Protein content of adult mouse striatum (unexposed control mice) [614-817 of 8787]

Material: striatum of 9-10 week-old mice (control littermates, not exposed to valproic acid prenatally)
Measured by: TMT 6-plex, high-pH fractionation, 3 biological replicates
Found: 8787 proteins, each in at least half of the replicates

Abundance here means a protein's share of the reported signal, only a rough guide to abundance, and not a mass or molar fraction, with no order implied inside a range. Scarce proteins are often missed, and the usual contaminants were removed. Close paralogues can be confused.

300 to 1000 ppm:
Acaca – Acetyl-CoA carboxylase 1
Acsbg1 – Long-chain-fatty-acid--CoA ligase ACSBG1
Add3 – Gamma-adducin
Anks1b – Ankyrin repeat and sterile alpha motif domain-containing protein 1B
Anxa5 – Annexin A5
Ap1g1 – AP-1 complex subunit gamma-1
Arhgap32 – Rho GTPase-activating protein 32
Arhgap35 – Rho GTPase-activating protein 35
Asap1 – Arf-GAP with SH3 domain, ANK repeat and PH domain-containing protein 1
Atp5pf – ATP synthase peripheral stalk subunit F6, mitochondrial
Atp6v0c – V-type proton ATPase 16 kDa proteolipid subunit c
Auh – Methylglutaconyl-CoA hydratase, mitochondrial
Birc6 – Dual E2 ubiquitin-conjugating enzyme/E3 ubiquitin-protein ligase BIRC6
Bltp1 – Bridge-like lipid transfer protein family member 1
Btbd8 – BTB/POZ domain-containing protein 8
Cab39 – Calcium-binding protein 39
Cadm2 – Cell adhesion molecule 2
Camk4 – Calcium/calmodulin-dependent protein kinase type IV
Cep170 – Centrosomal protein of 170 kDa
Cisd1 – CDGSH iron-sulfur domain-containing protein 1
Clasp1 – CLIP-associating protein 1
Cnot1 – CCR4-NOT transcription complex subunit 1
Cox6c – Cytochrome c oxidase subunit 6C
Cpe – Carboxypeptidase E
Cpne5 – Copine-5
Cttnbp2 – Cortactin-binding protein 2
Cycs – Cytochrome c, somatic
Diaph1 – Protein diaphanous homolog 1
Dlst – Dihydrolipoyllysine-residue succinyltransferase component of 2-oxoglutarate dehydrogenase complex, mitochondrial
Dock9 – Dedicator of cytokinesis protein 9
Ehd1 – EH domain-containing protein 1
Eif4b – Eukaryotic translation initiation factor 4B
Eif4g2 – Eukaryotic translation initiation factor 4 gamma 2
Eif4h – Eukaryotic translation initiation factor 4H
Etfdh – Electron transfer flavoprotein-ubiquinone oxidoreductase, mitochondrial
Fkbp4 – Peptidyl-prolyl cis-trans isomerase FKBP4
Flnb – Filamin-B
Fry – Protein furry homolog
Gak – Cyclin-G-associated kinase
Gatd3 – Glutamine amidotransferase-like class 1 domain-containing protein 3, mitochondrial
Git1 – ARF GTPase-activating protein GIT1
Glo1 – Lactoylglutathione lyase
Gna11 – Guanine nucleotide-binding protein subunit alpha-11
Gnal – Guanine nucleotide-binding protein G(olf) subunit alpha
Gnaz – Guanine nucleotide-binding protein G(z) subunit alpha
Golga4 – Golgin subfamily A member 4
Gpm6b – Neuronal membrane glycoprotein M6-b
Gripap1 – GRIP1-associated protein 1
Gsk3b – Glycogen synthase kinase-3 beta
Gspt1 – Eukaryotic peptide chain release factor GTP-binding subunit ERF3A
Gstm5 – Glutathione S-transferase Mu 5
H3-5 – Histone H3.3C
Hnrnpc – Heterogeneous nuclear ribonucleoproteins C1/C2
Idh2 – Isocitrate dehydrogenase [NADP], mitochondrial
Idh3g – Isocitrate dehydrogenase [NAD] subunit gamma 1, mitochondrial
Kalrn – Kalirin
Kcnab2 – Voltage-gated potassium channel subunit beta-2
Khsrp – Far upstream element-binding protein 2
Lmnb2 – Lamin-B2
Lonp1 – Lon protease homolog, mitochondrial
Lrp1b – Low-density lipoprotein receptor-related protein 1B
Lsamp – Limbic system-associated membrane protein
Mapk8ip3 – C-Jun-amino-terminal kinase-interacting protein 3
Mark2 – Serine/threonine-protein kinase MARK2
Mecp2 – Methyl-CpG-binding protein 2
Mon2 – Protein MON2 homolog
Mtcl1 – Microtubule cross-linking factor 1
Napa – Alpha-soluble NSF attachment protein
Ncan – Neurocan core protein
Ndufa7 – NADH dehydrogenase [ubiquinone] 1 alpha subcomplex subunit 7
Ndufs8 – NADH dehydrogenase [ubiquinone] iron-sulfur protein 8, mitochondrial
Nipsnap1 – Protein NipSnap homolog 1
Npm1 – Nucleophosmin
Nrcam – Neuronal cell adhesion molecule
Nrxn2 – Neurexin-2
Nudc – Nuclear migration protein nudC
Ola1 – Obg-like ATPase 1
Omg – Oligodendrocyte-myelin glycoprotein
Pacs1 – Phosphofurin acidic cluster sorting protein 1
Pdxk – Pyridoxal kinase
Pfn1 – Profilin-1
Phgdh – D-3-phosphoglycerate dehydrogenase
Pip5k1c – Phosphatidylinositol 4-phosphate 5-kinase type-1 gamma
Plaa – Phospholipase A-2-activating protein
Plcl2 – Inactive phospholipase C-like protein 2
Plxna1 – Plexin-A1
Ppp5c – Serine/threonine-protein phosphatase 5
Prdx2 – Peroxiredoxin-2
Prdx5 – Peroxiredoxin-5, mitochondrial
Prdx6 – Peroxiredoxin-6
Prkaca – cAMP-dependent protein kinase catalytic subunit alpha
Rab3gap1 – Rab3 GTPase-activating protein catalytic subunit
Rab6a – Ras-related protein Rab-6A
Rabgap1 – Rab GTPase-activating protein 1
Rasal1 – RasGAP-activating-like protein 1
Rdx – Radixin
Rhoa – Transforming protein RhoA
Rpn1 – Dolichyl-diphosphooligosaccharide--protein glycosyltransferase subunit 1
Rps4x – Small ribosomal subunit protein eS4
Safb – Scaffold attachment factor B1
Scrn1 – Secernin-1
Septin4 – Septin-4
Sgip1 – SH3-containing GRB2-like protein 3-interacting protein 1
Shank2 – SH3 and multiple ankyrin repeat domains protein 2
Smarcc2 – SWI/SNF complex subunit SMARCC2
Smc1a – Structural maintenance of chromosomes protein 1A
Sod2 – Superoxide dismutase [Mn], mitochondrial
Srrm2 – Serine/arginine repetitive matrix protein 2
Ssb – Lupus La protein homolog
Suclg1 – Succinate--CoA ligase [ADP/GDP-forming] subunit alpha, mitochondrial
Synpo – Synaptopodin
Synrg – Synergin gamma
Tanc2 – Protein TANC2
Tjp1 – Tight junction protein 1
Tnc – Tenascin
Tuba4a – Tubulin alpha-4A chain
Uso1 – General vesicular transport factor p115
Xpo7 – Exportin-7

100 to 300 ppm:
Acad9 – Complex I assembly factor ACAD9, mitochondrial
Ahcy – Adenosylhomocysteinase
Ak3 – GTP:AMP phosphotransferase AK3, mitochondrial
Alb – Albumin
Anp32a – Acidic leucine-rich nuclear phosphoprotein 32 family member A
Ap1b1 – AP-1 complex subunit beta-1
Apoe – Apolipoprotein E
Arhgap21 – Rho GTPase-activating protein 21
Asrgl1 – Isoaspartyl peptidase/L-asparaginase
Atp2b4 – Plasma membrane calcium-transporting ATPase 4
Camsap1 – Calmodulin-regulated spectrin-associated protein 1
Cars1 – Cysteine--tRNA ligase, cytoplasmic
Cbr1 – Carbonyl reductase [NADPH] 1
Cdkl5 – Cyclin-dependent kinase-like 5
Cnksr2 – Connector enhancer of kinase suppressor of ras 2
Cops3 – COP9 signalosome complex subunit 3
Cplx1 – Complexin-1
Cul4b – Cullin-4B
Cyrib – CYFIP-related Rac1 interactor B
Daam1 – Disheveled-associated activator of morphogenesis 1
Daam2 – Disheveled-associated activator of morphogenesis 2
Dab2ip – Disabled homolog 2-interacting protein
Dars1 – Aspartate--tRNA ligase, cytoplasmic
Dctn2 – Dynactin subunit 2
Dgki – Diacylglycerol kinase iota
Dnaja1 – DnaJ homolog subfamily A member 1
Dnajc6 – Auxilin
Dpp3 – Dipeptidyl peptidase 3
Ehd3 – EH domain-containing protein 3
Epha4 – Ephrin type-A receptor 4
Erc1 – ELKS/Rab6-interacting/CAST family member 1
Exoc2 – Exocyst complex component 2
Fabp3 – Fatty acid-binding protein, heart
Farsb – Phenylalanine--tRNA ligase beta subunit
Gad2 – Glutamate decarboxylase 2
Gars1 – Glycine--tRNA ligase
Gcc2 – GRIP and coiled-coil domain-containing protein 2
Glg1 – Golgi apparatus protein 1
Gmps – GMP synthase [glutamine-hydrolyzing]
Gna13 – Guanine nucleotide-binding protein subunit alpha-13
Hgs – Hepatocyte growth factor-regulated tyrosine kinase substrate
Hnrnpd – Heterogeneous nuclear ribonucleoprotein D0
Hnrnph2 – Heterogeneous nuclear ribonucleoprotein H2
Inpp4a – Inositol polyphosphate-4-phosphatase type I A
Kars1 – Lysine--tRNA ligase
Kiaa0513 – Uncharacterized protein KIAA0513
Kif3a – Kinesin-like protein KIF3A
Mtco2 – Cytochrome c oxidase subunit 2
Myo1b – Unconventional myosin-Ib
Ndufa2 – NADH dehydrogenase [ubiquinone] 1 alpha subcomplex subunit 2
Ndufb10 – NADH dehydrogenase [ubiquinone] 1 beta subcomplex subunit 10
Ndufs3 – NADH dehydrogenase [ubiquinone] iron-sulfur protein 3, mitochondrial
Nrxn1 – Neurexin-1
Oga – Protein O-GlcNAcase
Pak3 – Serine/threonine-protein kinase PAK 3
Pcmt1 – Protein-L-isoaspartate(D-aspartate) O-methyltransferase
Pcp4 – Calmodulin regulator protein PCP4
Pitrm1 – Presequence protease, mitochondrial
Plcl1 – Inactive phospholipase C-like protein 1
Por – NADPH--cytochrome P450 reductase
Ppm1a – Protein phosphatase 1A
Ppp2cb – Serine/threonine-protein phosphatase 2A catalytic subunit beta isoform
Prep – Prolyl endopeptidase
Prrc2a – Protein PRRC2A
Psma1 – Proteasome subunit alpha type-1
Psmc2 – 26S proteasome regulatory subunit 7
Psmc3 – 26S proteasome regulatory subunit 6A
Rapgef2 – Rap guanine nucleotide exchange factor 2
Rpl13a – Large ribosomal subunit protein uL13
Rpl3 – Large ribosomal subunit protein uL3
Septin9 – Septin-9
Serpinb1a – Leukocyte elastase inhibitor A
Skp1 – S-phase kinase-associated protein 1
Slc1a3 – Excitatory amino acid transporter 1
Slc32a1 – Vesicular inhibitory amino acid transporter
Slc4a10 – Sodium-driven chloride bicarbonate exchanger
Sod1 – Superoxide dismutase [Cu-Zn]
Specc1 – Cytospin-B
Speg – Striated muscle-specific serine/threonine-protein kinase
Stxbp5 – Syntaxin-binding protein 5
Thrap3 – Thyroid hormone receptor-associated protein 3
Tjp2 – Tight junction protein 2
Tmod2 – Tropomodulin-2
Uggt1 – UDP-glucose:glycoprotein glucosyltransferase 1
Upf1 – Regulator of nonsense transcripts 1
Usp24 – Ubiquitin carboxyl-terminal hydrolase 24